Title: VWA8 von Willebrand factor A domain-containing protein 8 in Homo sapiens (entries 1 to 211 of 635)

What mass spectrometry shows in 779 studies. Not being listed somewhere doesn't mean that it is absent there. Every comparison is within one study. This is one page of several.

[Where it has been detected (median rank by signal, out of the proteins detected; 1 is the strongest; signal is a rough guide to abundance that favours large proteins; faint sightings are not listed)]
• chorionic villi — no. 81 of 1500 (1 study)
• kidney tubulointerstitium — no. 200 of 6800 (1 study)
• proximal tubular epithelial cells — no. 350 of 6400 (1 study)
• cultured breast cell line — no. 380 of 6900 (1 study)
• JJN-3 cells — no. 440 of 8400 (1 study)
• MEL202 R625G-DEG cells — no. 440 of 7900 (1 study)
• NCI-H929 cells — no. 460 of 8500 (1 study)
• cervical squamous cell carcinoma cells — no. 410 of 6300 (1 study)
• RC-K8 cells — no. 450 of 7800 (1 study)
• Huh7 cells (Homo sapiens with MERS coronavirus) — no. 480 of 6900 (1 study)
• RT-112 cells — no. 290 of 2600 (1 study)
• D283 Med cells — no. 610 of 9600 (1 study)
• GSC456 glioblastoma stem cells — no. 520 of 7000 (1 study)
• GP2d cells — no. 500 of 6200 (1 study)
• HBLAK cells — no. 320 of 2400 (1 study)
• KYSE-270 cells — no. 670 of 8300 (1 study)
• NALM-6 cells — no. 670 of 8100 (1 study)
• valve interstitial cells — no. 660 of 7600 (1 study)
• K029A cells — no. 640 of 6600 (1 study)
• OCI-Ly1 cells — no. 700 of 7900 (1 study)
• kidney cortex — no. 550 of 4600 (2 studies, 270 to 820)
• HCT-15 cells — no. 600 of 5400 (1 study)
• fibroblasts (Homo sapiens with Human betaherpesvirus 5) — no. 690 of 6900 (1 study)
• N/TERT-1 keratinocytes — no. 700 of 6900 (1 study)
• SW1463 cells — no. 820 of 8600 (1 study)
• kidney tubular epithelial cells — no. 860 of 9200 (1 study)
• LS180 cells — no. 970 of 11000 (1 study)
• urothelial cells (Homo sapiens with BK polyomavirus) — no. 830 of 7500 (1 study)
• VM-Cub-1 cells — no. 480 of 2400 (1 study)
• urothelial cells — no. 860 of 7500 (1 study)
• renal proximal tubular epithelial cells — no. 900 of 7500 (1 study)
• heart left ventricle — no. 710 of 4300 (4 studies, 370 to 1300)
• renal proximal tubular epithelial cells (Homo sapiens with BK polyomavirus) — no. 950 of 7500 (1 study)
• LS1034 cells — no. 970 of 7900 (1 study)
• fibroblasts — no. 910 of 6800 (5 studies, 270 to 3600)
• UPMM3 cells — no. 630 of 3200 (1 study)
• UPMD2 cells — no. 630 of 3200 (1 study)
• ovarian clear cell carcinoma cells — no. 880 of 6100 (1 study)
• prefrontal cortex — no. 1100 of 8500 (1 study)
• NCI-H292 cells — no. 520 of 2000 (1 study)
• VL-17A cells — no. 910 of 6100 (1 study)
• lymphoma cell lines — no. 1100 of 9100 (1 study)
• liver spheroids — no. 920 of 5900 (1 study)
• umbilical vein endothelial cells — no. 940 of 5900 (2 studies, 770 to 1100)
• left ventricle — no. 890 of 5000 (5 studies, 770 to 1800)
• TT cells — no. 1100 of 8100 (1 study)
• mesangial cells — no. 1000 of 6800 (1 study)
• Hep3B2.1-7 cells — no. 1000 of 6600 (1 study)
• HFFF-TERT fibroblasts (Homo sapiens with Human betaherpesvirus 5) — no. 1100 of 7000 (2 studies, 820 to 1300)
• kidney tubules — no. 910 of 5000 (1 study)
• Huh7 cells (Homo sapiens with SARS coronavirus) — no. 1100 of 6500 (1 study)
• TEX cells — no. 1100 of 6800 (1 study)
• iPSC-derived neural stem cells — no. 510 of 1500 (1 study)
• UPMM2 cells — no. 730 of 3000 (1 study)
• patient-derived tumoroids — no. 1100 of 6600 (1 study)
• OV231 cells — no. 1100 of 7200 (1 study)
• colon organoids — no. 990 of 5400 (2 studies, 510 to 1500)
• T2 cells — no. 930 of 4700 (1 study)
• right atrium — no. 990 of 5200 (2 studies, 880 to 1100)
• cultured cancer cells — no. 1200 of 8300 (1 study)
• NCI-H1568 cells — no. 1200 of 7200 (1 study)
• gingival fibroblasts (Homo sapiens with Human alphaherpesvirus 1) — no. 1000 of 5200 (1 study)
• A549 cells (Homo sapiens with Simian adenovirus Y25 with Severe acute respiratory syndrome coronavirus 2) — no. 1100 of 6400 (1 study)
• left atrium — no. 1000 of 5300 (1 study)
• RKO cells — no. 1100 of 5900 (7 studies, 770 to 2300)
• 92-1 cells — no. 770 of 2900 (1 study)
• HaCaT cells (Homo sapiens with Human alphaherpesvirus 1) — no. 1100 of 5800 (1 study)
• bladder cancer cell lines — no. 1000 of 4900 (1 study)
• SK-MEL-28 cells — no. 1500 of 11000 (1 study)
• iPSC-derived neural stem cells (Homo sapiens with Dengue virus) — no. 560 of 1500 (1 study)
• iPSC-derived neural stem cells (Homo sapiens with Zika virus) — no. 560 of 1500 (1 study)
• BT-474 cells — no. 1200 of 6100 (3 studies, 460 to 2400)
• SUM159PT cells — no. 1100 of 5600 (3 studies, 940 to 2200)
• Panc 10.05 cells — no. 1100 of 5500 (1 study)
• colon goblet cells — no. 1200 of 6800 (1 study)
• liver — no. 1000 of 4800 (18 studies, middle half 760 to 1700)
• primary hepatocytes — no. 1100 of 5400 (2 studies, 820 to 1400)
• SNU-C5 cells (Homo sapiens with Escherichia coli) — no. 1500 of 9100 (1 study)
• HFFF2 cells — no. 1300 of 6700 (1 study)
• SW1990 cells — no. 1300 of 7000 (1 study)
• SNU-423 cells — no. 1300 of 6600 (1 study)
• hepatocytes — no. 940 of 3500 (7 studies, 580 to 1700)
• MCF7 and T47D cells — no. 1400 of 7400 (1 study)
• fibroblasts (Homo sapiens with Murine respirovirus) — no. 1400 of 7300 (1 study)
• SU.86.86 cells — no. 1400 of 7900 (1 study)
• BT-20 cells — no. 1500 of 8100 (1 study)
• pancreatic neuroendocrine neoplasm — no. 1400 of 7000 (1 study)
• PLB-985 cells — no. 1300 of 5900 (1 study)
• Huh7 cells (Homo sapiens with Severe acute respiratory syndrome coronavirus 2) — no. 1400 of 7600 (1 study)
• HL-60 cells — no. 1200 of 5800 (2 studies, 1100 to 1400)
• soleus muscle — no. 1100 of 4700 (2 studies, 910 to 1400)
• SNU-C5 cells — no. 1500 of 8000 (1 study)
• intestine — no. 850 of 2600 (1 study)
• placenta barrier model — no. 1400 of 7000 (1 study)
• transplanted colon organoids — no. 1200 of 4700 (1 study)
• THP-1 macrophages (Homo sapiens with Vaccinia virus) — no. 1400 of 7200 (1 study)
• KM12 cells — no. 1300 of 5500 (2 studies, 770 to 1800)
• retinal pigment epithelium — no. 1400 of 7100 (1 study)
• HFFF2 cells (Homo sapiens with Human betaherpesvirus 5) — no. 1400 of 6800 (1 study)
• MCF10A cells — no. 1400 of 6300 (7 studies, 510 to 2300)
• HaCaT cells — no. 1300 of 5800 (5 studies, 790 to 2400)
• enteroids — no. 1400 of 6300 (1 study)
• mammary xenograft tumor (Homo sapiens with Mus musculus) — no. 1600 of 8100 (1 study)
• metastatic pancreatic ductal adenocarcinoma tumor — no. 1500 of 7000 (1 study)
• A549-ACE2 cells — no. 1500 of 6300 (1 study)
• kidney — no. 1100 of 3600 (6 studies, 260 to 1500)
• MDA-MB-231-LM2 cells — no. 1400 of 5600 (1 study)
• HT-1080 cells — no. 1700 of 8500 (2 studies, 1600 to 1900)
• KM12L4a cells — no. 1400 of 5600 (1 study)
• BT12 cells — no. 920 of 2400 (1 study)
• tumor — no. 1500 of 6200 (1 study)
• bone marrow plasma cells — no. 1300 of 4900 (2 studies, 620 to 2100)
• KG-1 cells — no. 1500 of 6000 (1 study)
• bone marrow stromal stem cells — no. 1200 of 3700 (1 study)
• skin tumor — no. 1600 of 6500 (1 study)
• iPSC-derived cardioids — no. 1300 of 4600 (1 study)
• MCF7-TR cells — no. 1100 of 3100 (1 study)
• naive pluripotent stem cells — no. 1300 of 4300 (1 study)
• A549-hACE2 cells (Homo sapiens with Severe acute respiratory syndrome coronavirus 2) — no. 1700 of 6700 (1 study)
• A549-hACE2 cells — no. 1700 of 6700 (1 study)
• osteoblasts — no. 1700 of 7100 (1 study)
• iPSC-derived retinal pigment epithelium — no. 1800 of 7600 (1 study)
• hepatocyte spheroids — no. 1200 of 3200 (3 studies, 1100 to 1200)
• AMO-1 cells — no. 1300 of 3900 (2 studies, 1200 to 1400)
• fibroblasts (Homo sapiens with human cytomegalovirus) — no. 1700 of 6600 (1 study)
• decidua — no. 910 of 1900 (1 study)
• synovial membrane — no. 1800 of 7000 (1 study)
• 293T cells (Homo sapiens with Severe acute respiratory syndrome coronavirus 2) — no. 1800 of 7600 (1 study)
• 293T cells — no. 1800 of 7600 (1 study)
• skeletal muscle — no. 1200 of 3400 (6 studies, 780 to 2500)
• esophagus — no. 1600 of 5800 (3 studies, 1300 to 2300)
• ML-2 cells — no. 1600 of 5800 (1 study)
• SET-2 cells — no. 1600 of 5900 (1 study)
• breast tumor — no. 1500 of 4900 (3 studies, 1300 to 2800)
• HMy2.C1R cells — no. 1900 of 7700 (1 study)
• colorectal cancer organoids — no. 1700 of 6300 (2 studies, 280 to 3200)
• HepG2 cells — no. 1700 of 6200 (19 studies, middle half 1200 to 2600)
• MDA-MB-468 cells — no. 1600 of 5600 (5 studies, 900 to 2000)
• SCC13 cells — no. 1400 of 4400 (1 study)
• PSN1 cells — no. 2100 of 8900 (1 study)
• gastric cancer cell lines — no. 1900 of 7500 (1 study)
• THP-1 macrophages — no. 1600 of 5600 (3 studies, 1600 to 2500)
• pancreatic islets — no. 1700 of 5800 (2 studies, 1100 to 2300)
• WM239A cells — no. 1900 of 7200 (1 study)
• bone marrow mesenchymal stem cells — no. 1900 of 7100 (1 study)
• iPSC-derived neural cells — no. 2000 of 8300 (1 study)
• SD-1 cells — no. 1700 of 5700 (1 study)
• interventricular septum — no. 1700 of 5400 (1 study)
• SW1710 cells — no. 1100 of 2500 (1 study)
• KM12C cells — no. 1900 of 6800 (1 study)
• MFM223 and MDA-MB-231 cells — no. 1900 of 6900 (1 study)
• cancer cell lines — no. 1900 of 6900 (2 studies, 1200 to 2600)
• PEO1 cells — no. 1800 of 6300 (1 study)
• HBEC3-KT cells — no. 1600 of 4600 (1 study)
• MCF-7 cells — no. 1900 of 6400 (19 studies, middle half 1200 to 2300)
• Calu-3 cells (Homo sapiens with Severe acute respiratory syndrome coronavirus 2) — no. 2000 of 7400 (3 studies, 1300 to 2600)
• 22Rv1 cells — no. 1800 of 6000 (5 studies, 1100 to 2800)
• Ramos cells — no. 1900 of 6600 (3 studies, 920 to 2200)
• nasal mucosa — no. 1500 of 4000 (1 study)
• craniopharyngioma — no. 1400 of 3600 (1 study)
• 1321N1 cells — no. 2500 of 11000 (1 study)
• astrocytes — no. 1800 of 5600 (1 study)
• ARPE-19 cells — no. 2200 of 8300 (1 study)
• astrocytes (Homo sapiens with Human immunodeficiency virus 1 with Severe acute respiratory syndrome coronavirus 2) — no. 1800 of 5600 (1 study)
• osteosarcoma cells — no. 2000 of 7100 (1 study)
• embryonic stem cells — no. 2100 of 7100 (6 studies, 1900 to 4200)
• Flp-In T-REx 293 cells — no. 2200 of 8300 (1 study)
• intestinal epithelial cell monolayers — no. 1800 of 5500 (1 study)
• white matter — no. 2100 of 6900 (1 study)
• adrenal gland — no. 2000 of 6300 (3 studies, 1800 to 2100)
• iPSC-derived astrocytes — no. 2100 of 6800 (4 studies, 450 to 4300)
• HepAD38 cells — no. 1700 of 4400 (1 study)
• Ishikawa cells — no. 1900 of 5400 (2 studies, 1300 to 2400)
• pheochromocytoma cells — no. 1500 of 3600 (1 study)
• MM.1S cells — no. 2000 of 6400 (6 studies, 1500 to 4100)
• ovarian tumor — no. 2200 of 7300 (3 studies, 1400 to 3100)
• Calu-3 cells — no. 2200 of 7400 (2 studies, 1800 to 2600)
• SK-BR-3 cells — no. 1900 of 5600 (3 studies, 350 to 3700)
• hepatic stellate cells — no. 2100 of 6400 (1 study)
• SKM-1 cells — no. 2000 of 6000 (1 study)
• DKFZ-BT40 cells — no. 1900 of 5600 (1 study)
• left ventricle myocardium — no. 1400 of 2800 (1 study)
• memory T cells — no. 1900 of 5500 (1 study)
• 1BR3-hTERT cells — no. 2200 of 7400 (1 study)
• astrocytes (Homo sapiens with Severe acute respiratory syndrome coronavirus 2) — no. 1900 of 5600 (1 study)
• exocrine pancreas parenchyma — no. 2000 of 5900 (1 study)
• BE(2)-C cells — no. 2200 of 7400 (1 study)
• adipocytes — no. 1600 of 3700 (2 studies, 800 to 2400)
• SH-SY5Y cells — no. 2300 of 7500 (13 studies, middle half 2200 to 2900)
• giant cell tumor of bone cells — no. 2200 of 7000 (1 study)
• KCNR cells — no. 2500 of 8700 (1 study)
• A2780 cells — no. 2300 of 7300 (3 studies, 1900 to 2400)
• pericytes — no. 2100 of 6500 (1 study)
• brown adipocytes — no. 1500 of 3100 (1 study)
• peripheral blood mononuclear cells — no. 2100 of 6100 (4 studies, 650 to 4500)
• OMM2.3 cells — no. 1500 of 3300 (1 study)
• blastocyst — no. 2000 of 5800 (1 study)
• Jurkat cells — no. 2200 of 7100 (10 studies, middle half 2100 to 2400)
• pancreas — no. 1800 of 4500 (5 studies, 1300 to 2800)
• MDA-MB-435 cells — no. 1200 of 2000 (1 study)
• HT-29 cells — no. 2300 of 7500 (5 studies, 780 to 3000)
• medulloblastoma tumor — no. 2400 of 8300 (1 study)
• cholangiocytes — no. 2400 of 7500 (1 study)
• colorectal tumor — no. 2100 of 6100 (3 studies, 2000 to 2800)
• heart — no. 1800 of 4300 (2 studies, 1500 to 2100)
• skeletal muscle fibers — no. 1300 of 2200 (5 studies, 690 to 1500)
• HPAC cells — no. 2200 of 6100 (1 study)
• U-87 MG cells — no. 2500 of 7900 (2 studies, 1900 to 3000)
• occipital artery — no. 1800 of 4200 (1 study)
• OCI-AML5 cells — no. 2100 of 5900 (1 study)
• iPSC-derived cardiac cells — no. 2300 of 6800 (1 study)